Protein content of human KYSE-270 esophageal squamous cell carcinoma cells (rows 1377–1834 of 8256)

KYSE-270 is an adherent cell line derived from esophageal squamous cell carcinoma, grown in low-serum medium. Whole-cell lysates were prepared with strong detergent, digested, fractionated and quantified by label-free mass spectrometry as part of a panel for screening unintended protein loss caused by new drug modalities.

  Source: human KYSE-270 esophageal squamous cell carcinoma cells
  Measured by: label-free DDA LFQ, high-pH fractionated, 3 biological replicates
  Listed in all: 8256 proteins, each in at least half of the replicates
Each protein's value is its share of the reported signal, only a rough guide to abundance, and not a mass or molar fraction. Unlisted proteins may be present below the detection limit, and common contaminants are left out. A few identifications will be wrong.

rank	gene	amount (%)
1377	CPSF7	0.013
1378	CORO1B	0.013
1379	DHX37	0.013
1380	MGME1	0.013
1381	SAFB	0.013
1382	OGFR	0.013
1383	GPKOW	0.013
1384	MMUT	0.013
1385	RDH11	0.013
1386	MRPL49	0.013
1387	APOBEC3B	0.013
1388	TRIM33	0.013
1389	RNF2	0.013
1390	FOXK1	0.013
1391	SETX	0.012
1392	ASPH	0.012
1393	ATXN2L	0.012
1394	TPM1	0.012
1395	TNPO1	0.012
1396	HTATSF1	0.012
1397	DDX50	0.012
1398	CDK12	0.012
1399	GLS	0.012
1400	RBM3	0.012
1401	PATJ	0.012
1402	UTP18	0.012
1403	PPP1R10	0.012
1404	PRPS1	0.012
1405	SUCLG2	0.012
1406	CPD	0.012
1407	GLO1	0.012
1408	RRAS2	0.012
1409	GSTO1	0.012
1410	EFEMP1	0.012
1411	PAPOLA	0.012
1412	MAN2A1	0.012
1413	LAMP1	0.012
1414	DDX19A	0.012
1415	PLS1	0.012
1416	H2AC21	0.012
1417	MCAM	0.012
1418	ME2	0.012
1419	KRI1	0.012
1420	PDXDC1	0.012
1421	METTL1	0.012
1422	DDAH1	0.012
1423	MAGED2	0.012
1424	SEC61B	0.012
1425	RPS21	0.012
1426	DDX52	0.012
1427	NANS	0.012
1428	LDLR	0.012
1429	SCAF8	0.012
1430	MRPL44	0.012
1431	RPL21	0.012
1432	CHORDC1	0.012
1433	LUC7L3	0.012
1434	SCO1	0.012
1435	GSPT1	0.012
1436	PPP1R18	0.012
1437	EPS15	0.012
1438	ARF1/ARF3	0.012
1439	RAB18	0.012
1440	PSMB3	0.012
1441	COPS2	0.012
1442	TJP2	0.012
1443	CDC27	0.012
1444	CAPZB	0.012
1445	MTA1	0.012
1446	ALDH3A2	0.012
1447	PSMD8	0.012
1448	VIRMA	0.012
1449	ANP32A	0.012
1450	RAE1	0.012
1451	PPP1R8	0.012
1452	TMEM205	0.012
1453	ATP2B4	0.012
1454	ARFGAP1	0.012
1455	EEFSEC	0.012
1456	RPL19	0.012
1457	LAMTOR1	0.012
1458	RNPEP	0.012
1459	ACAA1	0.012
1460	SMARCD2	0.012
1461	RTRAF	0.012
1462	GTF3C4	0.012
1463	PLOD3	0.012
1464	SEC31A	0.012
1465	DDX10	0.012
1466	PSME4	0.012
1467	MRPL28	0.012
1468	DDX51	0.012
1469	P3H3	0.011
1470	RPP30	0.011
1471	PIGS	0.011
1472	TXNL1	0.011
1473	EPS8	0.011
1474	CAPN1	0.011
1475	ADAM10	0.011
1476	OS9	0.011
1477	MRPS30	0.011
1478	LMAN2L	0.011
1479	CBX5	0.011
1480	MYDGF	0.011
1481	HINT2	0.011
1482	TTC1	0.011
1483	ATP5F1D	0.011
1484	SALL2	0.011
1485	MED14	0.011
1486	LRRC41	0.011
1487	TASOR2	0.011
1488	CSTF1	0.011
1489	SEL1L	0.011
1490	ERC1	0.011
1491	AARS2	0.011
1492	RRP9	0.011
1493	SPTLC2	0.011
1494	GSS	0.011
1495	HIBCH	0.011
1496	PRRC2A	0.011
1497	PHIP	0.011
1498	LSG1	0.011
1499	PUS7	0.011
1500	SURF6	0.011
1501	ERCC3	0.011
1502	FIP1L1	0.011
1503	MRPL13	0.011
1504	HMGCL	0.011
1505	EML4	0.011
1506	UBA2	0.011
1507	UBE2L3	0.011
1508	P3H1	0.011
1509	SLC25A1	0.011
1510	MCMBP	0.011
1511	DIABLO	0.011
1512	CD74	0.011
1513	MRPL4	0.011
1514	UBE2V1	0.011
1515	EHD1	0.011
1516	PLP2	0.011
1517	RBM17	0.011
1518	ITGA3	0.011
1519	VPS26A	0.011
1520	MANF	0.011
1521	ROCK2	0.011
1522	TRIP12	0.011
1523	SNX1	0.011
1524	INTS2	0.011
1525	NHERF1	0.011
1526	NRDC	0.011
1527	AP2M1	0.011
1528	HARS1	0.011
1529	DIMT1	0.011
1530	FNDC3A	0.011
1531	ZNF512	0.011
1532	EPS15L1	0.011
1533	S100A16	0.011
1534	LMO7	0.011
1535	KIF22	0.011
1536	FKBP9	0.011
1537	URB2	0.011
1538	RAB3GAP2	0.011
1539	NCOR1	0.011
1540	TMED7	0.011
1541	RIOX2	0.011
1542	VAPA	0.011
1543	STX6	0.011
1544	DCAF13	0.011
1545	GTF2F1	0.011
1546	UTP3	0.011
1547	BAG2	0.011
1548	STK24	0.011
1549	COL6A1	0.011
1550	UROD	0.011
1551	PICALM	0.011
1552	ADH5	0.011
1553	DYNC1I2	0.011
1554	RPS6KA1	0.011
1555	PEX14	0.011
1556	NDC1	0.011
1557	MRPL39	0.011
1558	NDUFS4	0.011
1559	INTS5	0.011
1560	AKAP17A	0.011
1561	TFB2M	0.011
1562	SAP18	0.011
1563	AKAP8	0.011
1564	PCK2	0.011
1565	PPME1	0.011
1566	NUP188	0.011
1567	MESD	0.011
1568	HSPG2	0.011
1569	RBM12	0.011
1570	SEH1L	0.011
1571	TMED4	0.011
1572	EIF4B	0.011
1573	LNPEP	0.011
1574	CD2BP2	0.011
1575	ATL2	0.011
1576	TJP1	0.011
1577	RAB3D	0.011
1578	GATAD2B	0.011
1579	DHX8	0.011
1580	DDRGK1	0.011
1581	MRPL9	0.011
1582	HPRT1	0.011
1583	ACOT7	0.01
1584	POGZ	0.01
1585	WDR74	0.01
1586	PFDN5	0.01
1587	ARL1	0.01
1588	NEFM	0.01
1589	LSR	0.01
1590	CYB5R1	0.01
1591	POFUT1	0.01
1592	GOLM1	0.01
1593	GLYR1	0.01
1594	UBE2I	0.01
1595	GNS	0.01
1596	UBE2O	0.01
1597	AFAP1L2	0.01
1598	COPS4	0.01
1599	DHODH	0.01
1600	KDM3B	0.01
1601	PSMA3	0.01
1602	PARN	0.01
1603	COMT	0.01
1604	BAG5	0.01
1605	ARID1A	0.01
1606	RACGAP1	0.01
1607	SMPD4	0.01
1608	ANLN	0.01
1609	GPX7	0.01
1610	METAP1	0.01
1611	SGPL1	0.01
1612	DNAJA2	0.01
1613	PARP14	0.01
1614	ASAH1	0.01
1615	COA7	0.01
1616	PBRM1	0.01
1617	LIG3	0.01
1618	CLPB	0.01
1619	ABCF3	0.01
1620	SMS	0.01
1621	RCOR1	0.01
1622	S100A6	0.01
1623	PSME2	0.01
1624	UBXN4	0.01
1625	TOE1	0.01
1626	RPS23	0.01
1627	FUCA1	0.01
1628	SRM	0.01
1629	EHD4	0.01
1630	ATAD3B	0.01
1631	DCAF1	0.01
1632	ARHGEF2	0.01
1633	CUL3	0.01
1634	CHD3	0.01
1635	NCSTN	0.01
1636	SEC62	0.01
1637	CNDP2	0.01
1638	CRNKL1	0.01
1639	RAB21	0.01
1640	COPZ1	0.01
1641	UTP25	0.01
1642	YBX3	0.0099
1643	STXBP3	0.0099
1644	LPCAT1	0.0099
1645	ARPC1B	0.0099
1646	POLR1E	0.0099
1647	SEPTIN6	0.0099
1648	YWHAB	0.0099
1649	ITGAV	0.0099
1650	SMC5	0.0099
1651	VPS45	0.0099
1652	PDZD2	0.0099
1653	ATAD1	0.0099
1654	CUL4A	0.0099
1655	NAMPT	0.0099
1656	NAP1L4	0.0098
1657	BAG3	0.0098
1658	LIN7C	0.0098
1659	CYB5B	0.0098
1660	EIF1	0.0098
1661	PFAS	0.0098
1662	ARF4	0.0098
1663	SIX4	0.0098
1664	MRPL1	0.0098
1665	PFDN2	0.0098
1666	DRG1	0.0098
1667	ELP1	0.0098
1668	PNP	0.0098
1669	ZC3H18	0.0098
1670	DYNC1LI2	0.0098
1671	CUX1	0.0098
1672	FABP5	0.0097
1673	TAP2	0.0097
1674	ILVBL	0.0097
1675	GMFB	0.0097
1676	TRIP13	0.0097
1677	SEC23B	0.0097
1678	FAHD2A	0.0097
1679	RCN2	0.0097
1680	MEX3D	0.0097
1681	FAHD1	0.0097
1682	RTN1	0.0097
1683	STXBP2	0.0097
1684	SCAF11	0.0097
1685	RBM26	0.0097
1686	YWHAG	0.0097
1687	NDUFA4	0.0097
1688	MRPL41	0.0097
1689	TSN	0.0097
1690	MRPL38	0.0097
1691	ADSL	0.0097
1692	MRPS23	0.0096
1693	ADSS2	0.0096
1694	CROCC	0.0096
1695	EIF1AX	0.0096
1696	FAT2	0.0096
1697	OSBP	0.0096
1698	SRP54	0.0096
1699	ATP6V1H	0.0096
1700	L2HGDH	0.0096
1701	SNRPE	0.0096
1702	ATP5MF	0.0096
1703	HRAS	0.0096
1704	IRF2BP2	0.0096
1705	GOLGA3	0.0096
1706	SAR1A	0.0095
1707	MAOB	0.0095
1708	TRA2A	0.0095
1709	HEXIM1	0.0095
1710	ESF1	0.0095
1711	GRHPR	0.0095
1712	MPP7	0.0095
1713	GATAD2A	0.0095
1714	PAK1IP1	0.0095
1715	NUP54	0.0095
1716	KNOP1	0.0095
1717	MRE11	0.0095
1718	FAM120A	0.0095
1719	ENAH	0.0095
1720	MCCC1	0.0094
1721	WIZ	0.0094
1722	ITGA4	0.0094
1723	GNG12	0.0094
1724	FASTKD5	0.0094
1725	SMARCA1	0.0094
1726	PDCD10	0.0094
1727	ISOC1	0.0094
1728	COG1	0.0094
1729	DHCR7	0.0094
1730	SCAF4	0.0094
1731	TMEM109	0.0094
1732	SMARCB1	0.0093
1733	IPO4	0.0093
1734	CHP1	0.0093
1735	FAM136A	0.0093
1736	MRPS14	0.0093
1737	CHTOP	0.0093
1738	NDUFA13	0.0093
1739	PPL	0.0093
1740	PGRMC2	0.0093
1741	NCKAP1	0.0092
1742	ARPC2	0.0092
1743	TXN2	0.0092
1744	DSTN	0.0092
1745	NCAPH	0.0092
1746	NSA2	0.0092
1747	COPS5	0.0092
1748	CDK5RAP3	0.0092
1749	NUFIP2	0.0092
1750	NUP50	0.0092
1751	LEMD2	0.0092
1752	ADAM17	0.0092
1753	ECI1	0.0091
1754	DCXR	0.0091
1755	EIF3H	0.0091
1756	DHX16	0.0091
1757	CDK1	0.0091
1758	HNRNPLL	0.0091
1759	CPVL	0.0091
1760	HIP1	0.0091
1761	YES1	0.0091
1762	AGL	0.0091
1763	HOOK1	0.009
1764	PAF1	0.009
1765	KIF1A	0.009
1766	PRIM1	0.009
1767	NIT2	0.009
1768	FYTTD1	0.009
1769	IPO9	0.009
1770	GRWD1	0.009
1771	EPB41	0.009
1772	PSMB6	0.009
1773	UGP2	0.0089
1774	NUDCD1	0.0089
1775	SLC7A1	0.0089
1776	MICOS13	0.0089
1777	QSOX2	0.0089
1778	FKBP5	0.0089
1779	NFS1	0.0089
1780	RAB11FIP1	0.0089
1781	ERGIC1	0.0089
1782	PRKAR2A	0.0089
1783	HDAC2	0.0089
1784	BPNT2	0.0089
1785	BZW1	0.0089
1786	DAD1	0.0089
1787	CSRP1	0.0088
1788	PSMD5	0.0088
1789	QKI	0.0088
1790	ARPC1A	0.0088
1791	GADD45GIP1	0.0088
1792	MIPEP	0.0088
1793	CNP	0.0088
1794	PLEKHG3	0.0088
1795	UCHL5	0.0088
1796	ECT2	0.0088
1797	ACBD3	0.0088
1798	MRPS28	0.0088
1799	RNF213	0.0088
1800	CENPV	0.0088
1801	OSBPL8	0.0088
1802	SEPTIN8	0.0088
1803	XPOT	0.0088
1804	SEC23A	0.0088
1805	EXOSC2	0.0088
1806	RBM12B	0.0087
1807	PPA2	0.0087
1808	NSFL1C	0.0087
1809	VPS13A	0.0087
1810	DLG1	0.0087
1811	POLE	0.0087
1812	CISD1	0.0087
1813	ZNHIT6	0.0087
1814	DHX38	0.0087
1815	ATP6AP1	0.0087
1816	ASCC3	0.0087
1817	DNAAF5	0.0087
1818	CCNK	0.0087
1819	TSPYL1	0.0087
1820	BTF3L4	0.0086
1821	RHOT2	0.0086
1822	LRRC8E	0.0086
1823	CTBP1	0.0086
1824	MGAT1	0.0086
1825	POLR2E	0.0086
1826	AKAP1	0.0086
1827	TUBB3	0.0086
1828	TFIP11	0.0086
1829	IMP3	0.0086
1830	CUL2	0.0086
1831	SAMHD1	0.0086
1832	XRCC1	0.0086
1833	FAR1	0.0086
1834	NSUN5	0.0085